**Clvs2, Clavesin-2 in Rattus norvegicus [A6JUQ6]**

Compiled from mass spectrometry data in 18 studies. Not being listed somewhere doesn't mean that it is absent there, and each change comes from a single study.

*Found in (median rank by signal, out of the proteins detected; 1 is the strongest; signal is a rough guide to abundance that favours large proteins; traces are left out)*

- frontal cortex [rank 1800 of 4800 (1 study)]
- lateral septum [rank 2000 of 3800 (1 study)]
- cerebral cortex [rank 2300 of 3900 (1 study)]
- cerebellum molecular layer [rank 2700 of 5100 (1 study)]
- cerebellar white matter [rank 2700 of 4900 (1 study)]
- brain [rank 2400 of 3900 (3 studies, 1800 to 3100)]
- cortical neurons [rank 2800 of 4700 (1 study)]
- medial amygdala [rank 2800 of 4500 (1 study)]
- hippocampus [rank 3000 of 4800 (5 studies, 1700 to 4000)]
- spinal cord [rank 4600 of 6600 (3 studies, 2700 to 4800)]

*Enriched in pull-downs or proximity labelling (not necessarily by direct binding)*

- wild-type 14-3-3 pull-down vs K49E mutant 14-3-3 pull-down, both with vehicle, in GST-14-3-3 epsilon pull-downs from cortical neuron lysate of embryonic rats: quantified only in WT vehicle (n=3)